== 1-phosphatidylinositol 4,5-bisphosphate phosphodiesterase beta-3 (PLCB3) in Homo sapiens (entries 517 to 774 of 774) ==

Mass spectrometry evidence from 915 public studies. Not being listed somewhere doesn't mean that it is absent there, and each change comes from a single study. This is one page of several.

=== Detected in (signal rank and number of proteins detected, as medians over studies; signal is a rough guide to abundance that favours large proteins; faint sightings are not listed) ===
* LGG275 astrocytoma cells: no. 3400 of 5300 (1 study)
* differentiated neural progenitor cells: no. 3600 of 5900 (1 study)
* white matter: no. 3900 of 6900 (1 study)
* entorhinal cortex: no. 3300 of 4800 (1 study)
* MM.1S cells: no. 4000 of 7000 (3 studies, 2600 to 4300)
* iPSC-derived endothelial cells: no. 3900 of 6700 (1 study)
* lymphoma cell lines: no. 4500 of 9100 (1 study)
* EOL-1 cells: no. 3700 of 5900 (1 study)
* HL-60 cells: no. 3700 of 5700 (3 studies, 1900 to 3700)
* prostate cancer organoids: no. 4100 of 7100 (1 study)
* OV231 cells: no. 4100 of 7200 (1 study)
* skin tumor: no. 4000 of 6500 (1 study)
* ML-2 cells: no. 3700 of 5800 (1 study)
* iPSC-derived neural cells: no. 4500 of 8300 (1 study)
* OVSAHO cells: no. 3500 of 5000 (1 study)
* BE(2)-C cells: no. 4200 of 7400 (1 study)
* SK-N-BE(2) cells (Homo sapiens with Human alphaherpesvirus 3): no. 3700 of 5600 (1 study)
* vertebra bone marrow: no. 3700 of 5400 (1 study)
* CA1 region of hippocampus: no. 3700 of 5300 (1 study)
* MAST109 cells: no. 4700 of 8700 (1 study)
* RS4;11 cells: no. 3800 of 5800 (1 study)
* LNCaP cells: no. 4100 of 6300 (4 studies, 2500 to 4500)
* KG-1 cells: no. 4100 of 6000 (1 study)
* RCC4 cells: no. 4200 of 6300 (1 study)
* SK-MEL-2 cells: no. 4300 of 6600 (1 study)
* exocrine pancreas: no. 4500 of 6700 (1 study)
* mobilized peripheral blood CD34+ cells: no. 5100 of 8300 (1 study)
* leukemic stem/progenitor cells: no. 4900 of 7800 (1 study)
* Flp-In 293 cells: no. 4900 of 7700 (1 study)
* mammary xenograft tumor (Homo sapiens with Mus musculus): no. 5200 of 8100 (1 study)
* iPSC-derived cardiac cells: no. 4800 of 6800 (1 study)
* HMy2.C1R cells: no. 5200 of 7700 (1 study)

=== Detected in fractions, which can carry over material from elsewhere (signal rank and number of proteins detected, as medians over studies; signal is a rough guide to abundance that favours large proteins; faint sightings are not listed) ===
* LS1034 cells, culture medium: no. 350 of 5700 (1 study)
* HCT116 cells, membranes: no. 300 of 3800 (1 study)
* Caco-2 cells, extracellular vesicles: no. 210 of 1700 (1 study)
* HUVEC, extracellular vesicles (Homo sapiens with Zika virus): no. 140 of 660 (1 study)
* HNSCC cell lines, culture medium: no. 310 of 3000 (1 study)
* MCF10A cells, extracellular vesicles: no. 340 of 2100 (1 study)
* MCF-7 cells, extracellular vesicles: no. 330 of 2000 (1 study)
* amniotic fluid, extracellular vesicles: no. 490 of 4100 (2 studies, 280 to 690)
* fibroblasts, organelles (Homo sapiens with Murine respirovirus): no. 640 of 6700 (1 study)
* iPSC-derived astrocytes, extracellular vesicles: no. 480 of 3600 (1 study)
* fibroblasts, organelles: no. 650 of 6700 (1 study)
* LAPC-4 cells, extracellular vesicles: no. 620 of 5600 (1 study)
* HFFF-TERT fibroblasts, cell surface: no. 390 of 1900 (2 studies, 250 to 520)
* AsPC-1 cells, culture medium: no. 330 of 1300 (1 study)
* iPSC-derived astrocytes, extracellular vesicles (Homo sapiens with JC polyomavirus): no. 560 of 3600 (1 study)
* MDA-MB-231 cells, extracellular vesicles: no. 440 of 2100 (1 study)
* plasma cells, cell surface: no. 610 of 3500 (1 study)
* HEK293T cells, extracellular vesicles: no. 680 of 4200 (1 study)
* nasal epithelial cells, mucus: no. 670 of 4000 (1 study)
* Caco-2 cells, membranes: no. 540 of 2600 (1 study)
* MDA-MB-231 cells, sheddome supernatant: no. 490 of 2100 (1 study)
* HCT116 cells, extracellular vesicles: no. 470 of 1800 (1 study)
* trophectoderm stem cells, extracellular vesicles: no. 550 of 2300 (1 study)
* fibroblasts, nucleus: no. 960 of 6600 (1 study)
* HCT116 cells, cytoplasm: no. 640 of 2700 (1 study)
* fibroblasts, nucleus (Homo sapiens with Murine respirovirus): no. 1000 of 6600 (1 study)
* bronchial epithelial cells, mucus: no. 790 of 4000 (1 study)
* HBEC34-KT cells, culture medium: no. 890 of 5000 (1 study)
* HIPEC cells, extracellular vesicles: no. 640 of 2200 (1 study)
* MDA-MB-231 cells, culture medium: no. 740 of 3000 (1 study)
* pancreatic cancer cell lines, culture medium: no. 960 of 4100 (1 study)
* SH-SY5Y cells, mitochondria: no. 820 of 3000 (1 study)
* fibroblasts, cytosol (Homo sapiens with Murine respirovirus): no. 1200 of 5900 (1 study)
* BEAS-2B cells, nucleus: no. 950 of 3600 (1 study)
* cancer-associated fibroblasts, culture medium: no. 1100 of 4100 (1 study)
* fibroblasts, cytosol: no. 1300 of 6100 (1 study)
* colorectal cancer cell lines, culture medium: no. 1100 of 4100 (1 study)
* lung cancer cell lines, culture medium: no. 1200 of 4100 (1 study)
* NBL-S cells, plasma membrane: no. 1400 of 4800 (1 study)
* IMR-90 cells, soluble fraction: no. 1700 of 7100 (1 study)

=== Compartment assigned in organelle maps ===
* cytoplasm: MRC-5 cells, fibroblasts
* cytosol, including cytoskeleton: HCC827 cells, NCI-H322 cells, U251 cells
* plasma membrane (UniProt gives cytoplasm and membrane): HEK293 cells, THP-1 cells, iNeurons

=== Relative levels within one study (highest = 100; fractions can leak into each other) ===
* thyroid cancer cells 100, stomach cancer cell lines 85, soft tissue cancer cell lines 75, pleura cancer cell lines 72, down to haematopoietic and lymphoid cancer cell lines 40
* RERF-LC-KJ cells 100, ABC-1 cells 11
* SK-BR-3 cells 100, HCC1954 cells 80, HCC1937 cells 78, HCC1187 cells 75, down to BT-549 cells 54
* liver sinusoidal endothelial cells 100, hepatic stellate cells 71, Kupffer cells 31
* HEL92.1.7 cells 100, Kasumi-1 cells 82, UT-7 cells 73, ME-1 cells 70, down to SD-1 cells 11
* RPMI-7951 cells 100, G-361 cells 46, A375 cells 43, SH-4 cells 37, down to SK-MEL-1 cells 20
* NALL-1 cells 100, RCH-ACV cells 77, SUP-B15 cells 72, 697 cells 63, down to DND-41 cells 28
* embryonic stem cells 100, foreskin fibroblasts 62, 2102Ep cells 30
* Caco-2 cells membranes 100, SK-BR-3 cells membranes 39, PNT2 cells membranes 11
* fractions of trophectoderm stem cells: extracellular vesicles 100, whole 16, nanovesicles 9
* CAL-33 cells 100, SK-N-AS cells 41, HEK293T cells 16, Jurkat cells 11
* stromal vascular fraction 100, white adipose tissue 81, adipocytes 47
* HCT116 cells 100, RPE1 cells 80, U2OS cells 47, HEK293T cells 27
* HLF cells 100, PH5CH hepatocytes 93, SNU-387 cells 89, PLC/PRF/5 cells 77, down to HepG2 cells 39
* A431 cells 100, NCI-H2030 cells 87, MCF7 cells 77, NCI-H1975 cells 73, down to Jurkat cells 23
* AsPC-1 cells 100, SW1990 cells 39, MIA PaCa-2 cells 23, HPAC cells 20, down to PANC-1 cells 5
* GAMG cells 100, MCF7 cells 98, U2OS cells 71, K562 cells 49, down to HepG2 cells 6
* PH5CH-LTm cells 100, PH5CM-LTb1 cells 97, HLF cells 96, PH5CH cells 90, down to HepG2 cells 38
* NCI-H1975 cells culture medium 100, NCI-H23 cells culture medium 90, NCI-H1437 cells culture medium 47
* CaOV3 cells 100, SK-OV-3 cells 98, IGROV1 cells 85, ES-2 cells 78, down to OVSAHO cells 22
* fractions of HEK293T cells: whole 100, microsomes 79, REEP5-positive ER membrane vesicles 51

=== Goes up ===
* SARS-CoV-2 infection vs mock [primary human brain astrocytes cultured from healthy cortical tissue]: 2.2× (n=3)
* EBV infection (4 days) vs uninfected [primary B cells isolated from human peripheral blood and cultured]: 2.3× (n=3)
* EBV infection (7 days) vs uninfected [primary B cells isolated from human peripheral blood and cultured]: 2.2× (n=3)
* EBV infection (14 days) vs uninfected [primary B cells isolated from human peripheral blood and cultured]: 2× (n=3)
* EBV infection (28 days) vs uninfected [primary B cells isolated from human peripheral blood and cultured]: 1.9× (n=3)
* 24 h after induction vs uninduced, both DMSO vehicle [chromatin fraction of human BLaER1 cells]: 1.8× (n=3)
* SARS-CoV-2 infection (24 h) vs mock [human Calu-3 cells]: 1.5× (n=3)
* differentiated cells vs stem cells [differentiated epithelial cells of human colon organoids grown in vitro vs stem cells of human colon organoids grown in vitro]: 1.7× (n=3)
* 3D bioreactor vs 2D plate culture, exomeres [conditioned medium of human DiFi colorectal cancer cells]: 2.6× (n=3)
* neoplastic parenchyma vs histologically healthy acinar parenchyma [microdissected parenchymal regions of pancreas from pancreatic ductal adenocarcinoma patients]: 3.6× (n=9)
* cerebral amyloid angiopathy vs non-demented controls (Braak 0-3) [frontal cortex tissue homogenates from human donors]: 1.5× (n=5)
* miR-497-5p mimic vs negative control mimic [human HCT116 colorectal cancer cells]: 1.7× (n=3)
* MRPS27 knockout vs wild type [human HEK293 cells]: 1.6× (n=4)
* MRPS31 knockout vs wild type [human HEK293 cells]: 1.8× (n=4)
* iPSC 201B7 vs parental dermal fibroblasts [human induced pluripotent stem cells 201B7 vs human dermal fibroblasts HDF1388 in culture]: 1.6× (n=3)
* basal-out suspension culture vs Matrigel culture, both in differentiation medium for 6 days [human jejunal enteroids derived from adult stem cells]: 2.7× (n=4)
* apical-out suspension culture vs Matrigel culture, both in differentiation medium for 6 days [human jejunal enteroids derived from adult stem cells]: 2.8× (n=4)
* TGF-β1 (48 h) vs untreated [culture medium of human kidney PDGFRβ+ mesenchymal cells]: 1.4× (n=3)
* TGF-β1 (72 h) vs untreated [culture medium of human kidney PDGFRβ+ mesenchymal cells]: 1.3× (n=3)
* day 15 of differentiation vs day 0, wild type [human LUHMES cells differentiated towards neurons in culture]: 1.7× (n=3)
* wild-type FLI1 overexpression vs empty vector [human MEG-01 megakaryoblastic cells]: 1.6× (n=4)
* LPS (100 ng/ml, 4 h) vs unstimulated [CD14+ monocytes purified from human peripheral blood and cultured 4 h in RPMI with 5% FCS]: 5× (n=5)
* pancreatic ductal adenocarcinoma vs normal [formalin-fixed paraffin-embedded pancreas tissue from people]: 1.9× (n=9)
* STAU1 knockdown vs control [human RD embryonal rhabdomyosarcoma cells]: 1.6× (n=3)
* enlarged cells vs contact-inhibited cells, both in palbociclib for 6 days [human RPE1 cells arrested in G1 with palbociclib]: 1.6× (n=3)

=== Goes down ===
* adrenocortical tumour vs normal adrenal tissue [adrenal gland tissue from children]: 2.1× (n=32)
* term vs second trimester gestation [extracellular vesicles isolated from human amniotic fluid]: 5.2× (n=6)
* BT-549 triple-negative breast cancer cells vs non-tumorigenic MCF-10A cells [human BT-549 breast cancer cells vs human MCF-10A breast epithelial cells]: 1.7× (n=9)
* day 25 vs day 0 of differentiation [human cerebral organoids derived from stem cells]: 1.7× (n=4)
* day 43 vs day 0 of differentiation [human cerebral organoids derived from stem cells]: 1.5× (n=4)
* day 70 vs day 0 of differentiation [human cerebral organoids derived from stem cells]: 1.5× (n=4)
* day 120 vs day 0 of differentiation [human cerebral organoids derived from stem cells]: 1.6× (n=4)
* cortical organoids (IDMA medium) vs undifferentiated iPSCs [10-week cortical organoids differentiated from human induced pluripotent stem cells vs human induced pluripotent stem cells (UCLiOO017-A-1 line)]: 6.5× (n=3)
* cortical organoids (BrainPhys medium) vs undifferentiated iPSCs [10-week cortical organoids differentiated from human induced pluripotent stem cells vs human induced pluripotent stem cells (UCLiOO017-A-1 line)]: 10× (n=3)
* embryoid bodies vs iPSCs [embryoid bodies differentiated from human hi12 iPSCs vs human hi12 induced pluripotent stem cells]: 1.7× (n=3)
* embryoid body differentiation vs undifferentiated stem cells [embryoid bodies differentiated from human H9 embryonic stem cells vs human H9 embryonic stem cells]: 1.5× (n=3)
* embryoid body differentiation vs undifferentiated stem cells [embryoid bodies differentiated from human HS980 embryonic stem cells vs human HS980 embryonic stem cells]: 1.6× (n=3)
* cysteine-free medium vs complete medium (24 h) [human HEK293T cells]: 1.6× (n=4)
* MG132 vs DMSO in cysteine-free medium [human HEK293T cells]: 1.8× (n=4)
* day 12 of hepatogenic differentiation vs day 0 undifferentiated [human induced pluripotent stem cells undergoing hepatogenic differentiation]: 6× (n=4)
* HNF4A DNA-binding domain deletion vs wild type, at day 16 [immature hepatocytes (day 16 of differentiation) derived from human embryonic stem cells]: quantified only in Day 16 WT (n=4)
* HCMV infection (72 h) vs mock, in wild-type cells [human HFF-1 foreskin fibroblasts]: 1.5× (n=4)
* HCMV infection (72 h) vs mock, in ZAP knockout cells [human HFF-1 foreskin fibroblasts]: 1.5× (n=4)
* vaccinia virus infection (18 h) vs mock [human HFFF-TERT fibroblasts, cell-surface glycoprotein enrichment]: 1.9× (n=2)
* Torin2 (24 h) vs DMSO [human HMC3 microglial cells]: 2× (n=3)
* PSTK knockout vs wild type [human HT-1080 cells]: 1.6× (n=5)
* PSTK knockout vs wild type, both treated with BSO [human HT-1080 cells]: 2× (n=5)
* MERS-CoV infection (24 h) vs mock [human Huh7 hepatoma cells]: 1.3× (n=3)
* induced hepatocytes vs iPSCs, both control [induced hepatocytes differentiated from human iPSCs in culture vs human induced pluripotent stem cells]: 2.4× (n=5)
* Ngn2-induced neurons (18 days) vs hiPSCs [human hiPSC-derived Ngn2-induced neurons vs human hiPSCs]: 6.6× (n=2)
* day 1 vs day 0 of neuronal differentiation [H9 human embryonic stem cells differentiating into induced neurons by NGN2 induction]: 1.9× (n=2)
* day 2 vs day 0 of neuronal differentiation [H9 human embryonic stem cells differentiating into induced neurons by NGN2 induction]: 2.6× (n=2)
* day 4 vs day 0 of neuronal differentiation [H9 human embryonic stem cells differentiating into induced neurons by NGN2 induction]: 4.1× (n=2)
* day 6 vs day 0 of neuronal differentiation [H9 human embryonic stem cells differentiating into induced neurons by NGN2 induction]: 5× (n=2); this study has 3 more such comparisons
* day 40 neurons vs undifferentiated iPSCs [human iPSC-derived NGN2-induced glial-free excitatory neurons (igNeurons) differentiated from iPSCs]: 41× (n=3)
* day 7 of neuronal induction vs undifferentiated iPSCs [human iPSC-derived cells carrying doxycycline-inducible NGN2, cultured feeder-free]: 3.7× (n=3)
* day 14 of neuronal induction vs undifferentiated iPSCs [human iPSC-derived cells carrying doxycycline-inducible NGN2, cultured feeder-free]: 3.1× (n=3)
* day 60 vs day 5 of maturation, wild type [human iPSC-derived cardiomyocytes]: 18× (n=3)
* day 60 vs day 5 of maturation, cTnC D65A mutant [human iPSC-derived cardiomyocytes]: 3.6× (n=3)
* day 17 of differentiation vs day 0 [human induced pluripotent stem cells differentiated into keratinocytes in culture]: 1.5× (n=5)
* day 3 of neuronal differentiation vs undifferentiated iPSCs [human KOLF2.1J iPSCs differentiated into neurons in culture]: 3.2× (n=5)
* day 7 of neuronal differentiation vs undifferentiated iPSCs [human KOLF2.1J iPSCs differentiated into neurons in culture]: 4× (n=5)
* day 10 of neuronal differentiation vs undifferentiated iPSCs [human KOLF2.1J iPSCs differentiated into neurons in culture]: 3.6× (n=5)
* day 14 of neuronal differentiation vs undifferentiated iPSCs [human KOLF2.1J iPSCs differentiated into neurons in culture]: 4.9× (n=5); this study has 2 more such comparisons
* day 3 vs day 0 of doxycycline-induced NGN3 differentiation [human NGN3-inducible iPSC-derived neurons (NGN3m line) differentiated in culture]: 3.3× (n=3)
* day 5 vs day 0 of doxycycline-induced NGN3 differentiation [human NGN3-inducible iPSC-derived neurons (NGN3m line) differentiated in culture]: 3.6× (n=3)
* day 7 of differentiation vs day 0 iPSCs [human Ff-I01 iPSCs differentiated into hepatocyte-like cells in 2D culture]: 2.9× (n=3)
* day 9 of differentiation vs day 0 iPSCs [human Ff-I01 iPSCs differentiated into hepatocyte-like cells in 2D culture]: 2.7× (n=3)
* day 11 of differentiation vs day 0 iPSCs [human Ff-I01 iPSCs differentiated into hepatocyte-like cells in 2D culture]: 2.7× (n=3)
* day 13 of differentiation vs day 0 iPSCs [human Ff-I01 iPSCs differentiated into hepatocyte-like cells in 2D culture]: 2.9× (n=3); this study has 2 more such comparisons
* ATP6V1E1 knockdown vs non-targeting control [lysosomes isolated by Lyso-IP from human K562 CRISPRi cells (total lysosomal extract)]: 1.6× (n=3)
* 100 nM CG-428 (2 h) vs DMSO [human KM-12 colorectal cancer cells]: 1.5× (n=3)
* hepatocellular carcinoma vs intrahepatic cholangiocarcinoma on normal liver [fresh-frozen tumour tissue from patients with liver or bile duct cancers]: 2.8× (n=6)
* LNCaP prostate cancer cells vs benign RWPE-1 cells, both in MEM [human LNCaP prostate cancer cells vs human RWPE-1 benign prostate epithelial cells]: 3.1× (n=3)
* co-culture with neural progenitor cells vs spheroids alone [human MCF-7 breast cancer cells FACS-sorted from 3D spheroids]: 1.4× (n=4)
* doxycycline-induced CTTN knockdown vs uninduced [Mel-167 circulating melanoma tumor cell line with doxycycline-inducible CTTN shRNA]: 1.6× (n=3)
* CAF-induced MDSC vs immature dendritic cells [monocyte-derived myeloid cells from healthy human blood donors]: 1.9× (n=3)
* day 10 vs day 1 of differentiation, with IGF1 [primary human myotubes differentiated in culture from skeletal muscle myoblasts in serum-free medium]: 1.8× (n=4)
* neural progenitor cells vs pluripotent stem cells [neural progenitor cells differentiated from human induced pluripotent stem cells vs human induced pluripotent stem cells]: 4.4× (n=6)
* day 21 neural stem cells vs day 0 iPSCs [3D neural stem cell spheroids derived from human SBAD2 iPSCs by neural induction vs human SBAD2 induced pluripotent stem cells]: quantified only in hiPSC D0 (n=5)
* day 18 vs day 0 of neuronal induction, 2D culture [human ReNcell neural stem cells differentiated into neurons]: 1.4× (n=2)
* day 8 vs day 0 of neuronal induction, 3D culture [human ReNcell neural stem cells differentiated into neurons]: 1.5× (n=2)
* day 18 vs day 0 of neuronal induction, 3D culture [human ReNcell neural stem cells differentiated into neurons]: 2× (n=2)
* rosiglitazone vs DMSO (8 days) [in vitro differentiated human SGBS adipocytes]: 1.5× (n=3)
* retinoic acid (7 days) vs vehicle [human SH-SY5Y neuroblastoma cells]: 1.7× (n=3)
* differentiated vs undifferentiated, wild type [human SH-SY5Y neuroblastoma cells]: 1.7× (n=3)
* differentiation for 10 days vs undifferentiated, wild type [human SH-SY5Y neuroblastoma cells]: 1.9× (n=3)
* 2 days after wounding vs 1 day after wounding [full-thickness skin biopsies from leg wounds of healthy older adults]: 1.4× (n=14)
* 4 days vs 0 min of differentiation [human pluripotent stem cells differentiating into cerebral organoids]: 1.4× (n=4)
* 8 days vs 0 min of differentiation [human pluripotent stem cells differentiating into cerebral organoids]: 1.8× (n=4)
* CPSF6 knockdown vs non-silencing control, both at 37 °C [human U-2 OS osteosarcoma cells]: 1.6× (n=4)
* CPSF6 knockdown vs non-silencing control, both at 39 °C [human U-2 OS osteosarcoma cells]: 1.6× (n=4)

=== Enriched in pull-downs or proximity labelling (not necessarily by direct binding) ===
* CAR-BirA BioID vs control construct [streptavidin pull-downs from human 16HBE bronchial epithelial cells]: quantified only in CAR-BirA (n=4)
* PHB2-BirA*-Flag pull-down vs BirA*-Flag alone [streptavidin pull-downs from human cultured cells expressing BirA*-Flag fusions]: 7.5× (n=3)
* AMP-Rlig1 pull-down vs bead control, unstressed cells [pull-downs with recombinant AMP-Rlig1 from lysates of human HEK293 Rlig1-knockout cells vs pull-downs with beads alone from lysates of human HEK293 Rlig1-knockout cells]: 15× (n=3)
* K57A-Rlig1 pull-down vs bead control, unstressed cells [pull-downs with recombinant K57A-Rlig1 from lysates of human HEK293 Rlig1-knockout cells vs pull-downs with beads alone from lysates of human HEK293 Rlig1-knockout cells]: 4.4× (n=3)
* AMP-Rlig1 pull-down vs bead control, menadione-treated cells [pull-downs with recombinant AMP-Rlig1 from lysates of human HEK293 Rlig1-knockout cells vs pull-downs with beads alone from lysates of human HEK293 Rlig1-knockout cells]: quantified only in AMP-Rlig1 (n=3)
* BirA*-KRasG12V pull-down vs BirA* alone, cells on plastic dishes [streptavidin pull-downs from a human pancreatic cell line (KP4, Suit-2 or h6c7) expressing BirA* constructs]: 2.3× (n=3)
* poly(I:C) vs poly(C) [nucleic acid affinity pull-downs from lysates of human THP-1 cells]: quantified only in poly(I:C) (n=4)

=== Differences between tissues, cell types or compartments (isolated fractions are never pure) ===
* primary adipocytes vs stromal vascular fraction [Homo sapiens]: 2.1× lower (n=7)
* nucleus vs cytosol, resting cells [Homo sapiens CD4+ T cells]: 1.7× lower (n=3)
* membrane/organelle fraction vs cytosol, resting cells [Homo sapiens CD4+ T cells]: 1.8× lower (n=3)
* exomeres vs extracellular vesicle pellet, 2D culture [conditioned medium of human DiFi colorectal cancer cells]: 5.1× higher (n=3)
* supermeres vs extracellular vesicle pellet, 2D culture [conditioned medium of human DiFi colorectal cancer cells]: 13× higher (n=3)
* exomeres vs extracellular vesicle pellet, 3D culture [conditioned medium of human DiFi colorectal cancer cells]: 5.5× higher (n=3)
* supermeres vs extracellular vesicle pellet, 3D culture [conditioned medium of human DiFi colorectal cancer cells]: 5.1× higher (n=3); this study has 2 more such comparisons
* fibroblasts vs iPSCs [Homo sapiens]: 1.4× lower (n=3)
* foreskin fibroblasts vs HS980 embryonic stem cells [Homo sapiens]: 1.4× lower (n=3)
* nuclear vs cytoplasmic fraction, mock-infected [Homo sapiens foreskin fibroblasts]: 2.6× lower (n=3)
* immortalized HCMEC/D3 cells vs primary HBMVEC [Homo sapiens]: 1.7× lower (n=3)
* HCT116 vs HCT15 cells, both with BSA vehicle [Homo sapiens]: 2.3× higher (n=6)
* hepatic stellate cells vs hepatocytes [Homo sapiens]: quantified only in Stellate cells (n=3)
* HepG2 cells vs PH5CH hepatocytes [Homo sapiens]: 2.4× lower (n=3)
* hiPS cells vs HEK293 cells, both carrying inducible KRAB-dCas9 [Homo sapiens]: 4.2× higher (n=3)
* 100,000 g pellet vs 10,000 g pellet [extracellular vesicles from conditioned medium of human Jurkat cells]: 1.7× higher (n=3)
* KURAMOCHI vs OVSAHO cells [Homo sapiens]: 2.9× higher (n=6)
* KURAMOCHI vs CAOV3 cells [Homo sapiens]: 1.5× lower (n=6)
* nucleus vs whole cell input [human neural stem cells]: 1.8× higher (n=4)
* nucleus vs cytosol [human neural stem cells]: 1.9× higher (n=4)
* ductal organoids vs exocrine tissue [Homo sapiens]: 5.2× higher (n=2)
* RKO cells vs iPSCs [Homo sapiens]: 1.7× lower (n=3)
* small extracellular vesicles vs cell lysate [human SW620 colorectal cancer cells]: 33× higher (n=3)
* large extracellular vesicles vs cell lysate [human SW620 colorectal cancer cells]: 41× higher (n=3)
* extracellular vesicles vs whole cell lysate [Homo sapiens trophectoderm stem cells]: 6.5× higher (n=6)

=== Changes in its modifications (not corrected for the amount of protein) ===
* K1144 acetylation (Q01970): HDAC3 knockout with catalytically inactive HDAC3 vs wild type [human HAP1 cells]: 1.4× lower (n=3)
* K424 acetylation (Q01970): HDAC3 knockout with catalytically inactive HDAC3 vs wild type [human HAP1 cells]: 1.5× lower (n=3)
* S1105 phosphorylation (Q01970): HBSS starvation (1 h) vs fed DMEM [human A549 cells]: 2.4× higher (n=6)
* S1105 phosphorylation (Q01970): CRP-XL (10 µg/ml, 5 min) vs resting [washed blood platelets from healthy adult volunteers]: 2.4× higher (n=5)
* S1105 phosphorylation (Q01970): cisplatin for 24 h vs untreated, V5-CT45 cells [human OVCAR5 ovarian cancer cells]: 3.7× lower (n=4)
* S1105 phosphorylation (Q01970): vvDD-IL2 vaccinia virus infection vs mock [human PANC-1 pancreatic carcinoma cells]: 1.4× lower (n=4)
* S1105 phosphorylation (Q01970): USP7 inhibitor (2 h) vs untreated [human retinal pigment epithelial cells]: 1.3× higher (n=3)
* S1105 phosphorylation (Q01970): 4 days vs 0 min of differentiation [human pluripotent stem cells differentiating into cerebral organoids]: 1.5× lower (n=4)
* S1105 phosphorylation (Q01970): 8 days vs 0 min of differentiation [human pluripotent stem cells differentiating into cerebral organoids]: 1.8× lower (n=4)
* S1107 phosphorylation (Q01970): vvDD-IL2 vaccinia virus infection vs mock [human PANC-1 pancreatic carcinoma cells]: 1.3× lower (n=4)
* S474 phosphorylation (Q01970): 4 days vs 0 min of differentiation [human pluripotent stem cells differentiating into cerebral organoids]: 1.7× lower (n=4)
* S474 phosphorylation (Q01970): 8 days vs 0 min of differentiation [human pluripotent stem cells differentiating into cerebral organoids]: 2× lower (n=4)
* S480 phosphorylation (Q01970): 4 days vs 0 min of differentiation [human pluripotent stem cells differentiating into cerebral organoids]: 2.1× lower (n=4)
* S480 phosphorylation (Q01970): 8 days vs 0 min of differentiation [human pluripotent stem cells differentiating into cerebral organoids]: 2.2× lower (n=4)
* S537 phosphorylation (Q01970): SARS-CoV-2 infection (24 h) vs mock [human A549-ACE2 cells]: 2.5× higher (n=3)
* S537 phosphorylation (Q01970): 30 min anti-IgM stimulation vs unstimulated, both with DMSO solvent [human BL-2 Burkitt lymphoma cells]: 2.3× higher (n=2)
* S537 phosphorylation (Q01970): 10% serum (10 min) vs untreated [human BT-474 cells]: 2.1× higher (n=4)
* S537 phosphorylation (Q01970): 10% serum (10 min) vs untreated [human cardiac myocytes (HCM) in culture]: 1.9× higher (n=4)
* S537 phosphorylation (Q01970): VEGFA (5 min) vs untreated [human coronary artery endothelial cells in culture]: 11× higher (n=4)
* S537 phosphorylation (Q01970): VEGFA (15 min) vs untreated [human coronary artery endothelial cells in culture]: 12× higher (n=4)
* S537 phosphorylation (Q01970): VEGFA (25 ng/ml, 15 min) vs untreated [human coronary artery endothelial cells in culture]: 5.7× higher (n=4)
* S537 phosphorylation (Q01970): 10% serum (10 min) vs untreated [human DLD-1 cells]: 2.6× higher (n=4)
* S537 phosphorylation (Q01970): 10% serum (10 min) vs untreated [human HaCaT cells]: 2.7× higher (n=4)
* S537 phosphorylation (Q01970): glucagon vs vehicle [human hepatocellular carcinoma cells, phosphopeptide-enriched]: 2.5× lower (n=4)
* S537 phosphorylation (Q01970): activation for 15 min vs unstimulated [human Jurkat T cells]: 2.8× higher (n=3)
* S537 phosphorylation (Q01970): 10% serum (10 min) vs untreated [human ML-1 cells]: 4.2× higher (n=4)
* S537 phosphorylation (Q01970): 2 µM rosiglitazone vs solvent control [differentiated human SGBS adipocytes at day 12]: 3.5× higher (n=4)
* S537 phosphorylation (Q01970): SCF (8 min) vs untreated [human skin-derived mast cells cultured from skin]: 5.5× higher (n=3)
* S537 phosphorylation (Q01970): SCF (30 min) vs untreated [human skin-derived mast cells cultured from skin]: 3.8× higher (n=3)
* S537 phosphorylation (Q01970): SCF (8 min) vs untreated [human skin-derived mast cells cultured from foreskin tissue]: 5.5× higher (n=3)
* S537 phosphorylation (Q01970): SCF (30 min) vs untreated [human skin-derived mast cells cultured from foreskin tissue]: 3.8× higher (n=3)
* S537 phosphorylation (Q01970): 8 days vs 0 min of differentiation [human pluripotent stem cells differentiating into cerebral organoids]: 1.3× lower (n=4)
* S916 phosphorylation (Q01970): 10% serum (10 min) vs untreated [human HaCaT cells]: 2.2× lower (n=4)
* S926 phosphorylation (Q01970): 10 µM ALGERNON (72 h) vs untreated [human U251 glioblastoma cells]: 1.6× higher (n=4)
* S933 phosphorylation (Q01970): 10% serum (10 min) vs untreated [human BT-474 cells]: 64× higher (n=4)
* S933 phosphorylation (Q01970): copanlisib plus subasumstat (24 h) vs vehicle control (24 h) [human pancreatic ductal adenocarcinoma cells]: 1.7× lower (n=3)
* T925 phosphorylation (Q01970): DYRK1A(WT)-SFB overexpression vs parental [human RPE-1 retinal pigment epithelial cells]: 1.6× lower (n=4)
* T925 phosphorylation (Q01970): kinase-dead DYRK1A(K188R)-SFB vs wild-type DYRK1A-SFB overexpression [human RPE-1 retinal pigment epithelial cells]: 1.6× higher (n=4)